PGRMC1, Progesterone receptor membrane component 1 in Chlorocebus sabaeus

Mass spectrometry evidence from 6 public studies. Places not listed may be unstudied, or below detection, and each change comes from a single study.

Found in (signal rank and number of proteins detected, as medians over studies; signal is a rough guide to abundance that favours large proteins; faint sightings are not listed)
COS-7 cells; rank 890 of 7900 (1 study)
Vero E6 cells (Chlorocebus sabaeus with Severe acute respiratory syndrome coronavirus 2); rank 720 of 4300 (5 studies, 480 to 3400)
Vero E6 cells; rank 3000 of 6100 (1 study)